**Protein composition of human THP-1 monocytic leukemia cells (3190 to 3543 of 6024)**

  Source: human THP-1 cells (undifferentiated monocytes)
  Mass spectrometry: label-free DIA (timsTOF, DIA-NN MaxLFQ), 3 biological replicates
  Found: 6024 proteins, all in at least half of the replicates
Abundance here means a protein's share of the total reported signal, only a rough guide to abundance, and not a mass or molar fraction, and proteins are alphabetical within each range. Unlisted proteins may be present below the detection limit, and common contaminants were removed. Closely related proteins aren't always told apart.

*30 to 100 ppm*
  SYNJ1

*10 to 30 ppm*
  AACS
  ABCB7
  ABR
  ABT1
  ACAA1
  ADA
  ADGRE5
  AFG2A
  AGL
  ALAD
  ALG2
  ANKRD44
  APLP2
  APOO
  ARFGEF1
  ARFIP2
  ARID1B
  ARL6IP1
  ARMC6
  ARRB2
  ARRDC1
  ASCC1
  ATF7IP
  ATRN
  ATXN2
  BABAM1
  BECN1
  BLOC1S3
  BRAT1
  BRD2
  BTAF1
  C11orf54
  C11orf68
  C11orf98
  C12orf57
  C5orf22
  C9orf78
  CAP2
  CARD9
  CASP10
  CASP4
  CBLL1
  CBX8
  CCDC127
  CCNB2
  CCZ1B/CCZ1
  CD2AP
  CDAN1
  CDK4
  CEBPD
  CHCHD4
  CHMP7
  CHP1
  CIP2A
  CLASP1
  CMPK2
  CNOT11
  COG1
  COG5
  COMMD10
  COX19
  CPNE2
  CPPED1
  CRABP1
  CRTC2
  CSNK1D
  CTCF
  CTDP1
  CWC15
  DCUN1D5
  DDX10
  DENND3
  DENND4A
  DERL1
  DGLUCY
  DHFR
  DHODH
  DHTKD1
  DHX37
  DIAPH2
  DIMT1
  DNAJC19
  DNTTIP1
  DTD1
  EBF3
  EHBP1L1
  EHMT2
  ELAC2
  ELOVL1
  ELP2
  EMC7
  EOGT
  ERCC2
  ERGIC2
  EXOC3
  FAHD1
  FAM20B
  FAM210A
  FAM3C
  FDXR
  FLI1
  FLYWCH2
  FNTB
  FOCAD
  FOXJ3
  FTL
  GALM
  GALNT7
  GALT
  GAN
  GATC
  GCFC2
  GFI1
  GHDC
  GHITM
  GK
  GLE1
  GLRX
  GNA15
  GOLGA4
  GOLM1
  GON7
  GOSR1
  GPT2
  GSK3A
  GTF3C4
  HARS2
  HAUS5
  HK1
  HNMT
  HSF1
  IGF2BP3
  INF2
  INTS1
  INTS12
  INTS13
  INTS2
  INTS3
  INTS7
  INTS8
  IPO11
  ITM2C
  ITPR1
  JMJD1C
  KBTBD11
  KCTD12
  KIF11
  KIF14
  KIF22
  KIF23
  KIFBP
  KNTC1
  LIN28B
  LIN54
  LUC7L
  MACF1
  MAFG
  MAIP1
  MAPK9
  MARK2
  MAVS
  MAZ
  MBD1
  MBP
  MDC1
  MEAF6
  MED15
  MED17
  MED20
  MGA
  MIEF1
  MIER1
  MKRN2
  MLH1
  MOCS3
  MORF4L2
  MPHOSPH10
  MRI1
  MRPL34
  MRPL40
  MRPL42
  MRPS25
  MRPS30
  MRPS35
  MSH3
  MT-ND1
  MT-ND5
  MTCH1
  MTO1
  MTR
  MTX2
  MYO1E
  MYO9B
  NAA20
  NAGK
  NCBP3
  NCOR1
  NDUFA11
  NELFCD
  NR3C1
  NRBF2
  NRBP1
  NSUN4
  NT5DC1
  NUDT9
  OGFOD3
  PAK1
  PBRM1
  PCBD2
  PDIA5
  PELO
  PELP1
  PHRF1
  PHYH
  PIGK
  PIK3R4
  PIP4K2B
  PIR
  PITHD1
  PNKD
  PNKP
  PNPLA6
  POGLUT1
  POP1
  PPM1A
  PPOX
  PPP1R18
  PPP3CB
  PPP6R3
  PRAM1
  PRCC
  PRKCA
  PRKD3
  PRPF38B
  PRUNE1
  PRXL2A
  PTPN12
  PURB
  RAB29
  RAB4B
  RAB7B
  RAMAC
  RARS2
  RBM33
  RBM6
  RCN2
  RCOR3
  RHOT2
  RIDA
  RIF1
  RNF113A
  RNF181
  RNF20
  RNF213
  RNF6
  RNF7
  ROCK2
  RPTOR
  RRM2B
  RSRC2
  RUNX1
  RUSF1
  SARS2
  SCRN3
  SCYL2
  SDAD1
  SDHC
  SEC11C
  SELENOH
  SELENOT
  SEPSECS
  SERINC1
  SETD3
  SHOC2
  SKIC2
  SKIC3
  SLC25A12
  SLC25A19
  SLC25A20
  SLC29A1
  SLC35A4
  SLC44A1
  SLPI
  SMAP
  SMARCD1
  SMPD4
  SNAPIN
  SORL1
  SP1
  SP100
  SPAG7
  SPIN1
  SPTLC2
  STAM
  STRN
  STX12
  STX8
  SUGP1
  SUPV3L1
  SYVN1
  TACC3
  TAF1C
  TAPBPL
  TATDN1
  TBC1D23
  TBK1
  TEX30
  TFB2M
  TFCP2
  TFDP1
  THUMPD3
  TIMM8A
  TMEM126A
  TMEM230
  TNPO2
  TRAPPC2L
  TRIOBP
  TRIP10
  TRIP4
  TRMT1L
  TRMT6
  TRRAP
  TSC2
  TSSC4
  TXNL4A
  UBE2C
  UBE2J1
  UBE4A
  UHRF2
  UQCR10
  USF1
  USP24
  USP4
  UTP20
  UTP4
  VPS26C
  VPS35L
  VPS41
  VWA8
  WASH6P
  WDHD1
  WDR44
  WDR46
  WDR74
  XPNPEP3
  YJU2
  YY1AP1
  ZC3H7B
  ZMYM2
  ZNF24
  ZNF579
  ZNRF2
  ZW10